## Polar metabolites in Prochlorococcus MED4 cultures 24 hours after high-dose P-SSP7 infection

Non-axenic cultures of Prochlorococcus marinus MED4 were infected with the T7-like cyanophage P-SSP7 at about 0.7 viruses per host cell and compared with uninfected cultures 24 hours later. Particulate metabolites were measured by HILIC LC-MS in positive mode. Phages of this kind take over host metabolism to build new virions and lyse the cell at the end of infection.

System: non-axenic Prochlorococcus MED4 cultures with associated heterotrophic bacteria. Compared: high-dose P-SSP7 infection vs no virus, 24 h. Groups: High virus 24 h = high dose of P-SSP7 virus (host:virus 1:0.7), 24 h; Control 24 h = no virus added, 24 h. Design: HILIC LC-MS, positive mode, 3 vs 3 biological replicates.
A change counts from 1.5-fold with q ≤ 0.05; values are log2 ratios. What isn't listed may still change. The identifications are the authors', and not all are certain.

Of 35 compounds tested, 2 were higher and 4 lower in “High virus 24 h” than in “Control 24 h”.

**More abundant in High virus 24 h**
molecule	log2_ratio	consistent_replicates	q
Hypoxanthine	+1.7	3/3	0.03
Dimethylsulfoniopropionate	+1.5	3/3	0.02

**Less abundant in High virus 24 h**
molecule	log2_ratio	consistent_replicates	q
Aspartic acid	-2.3	3/3	0.006
Glutathione disulfide	-2.2	3/3	0.006
Ophthalmic acid	-1.9	3/3	0.01
Glutamic acid	-1.4	3/3	0.03

Aspartic acid, glutamic acid, glutathione disulfide and ophthalmic acid, a glutathione analogue, are lower in infected cultures, which points to depleted glutathione and amino acid pools. Hypoxanthine, a purine breakdown product, is higher. Heterotrophic bacteria in the cultures may contribute to the measured pools.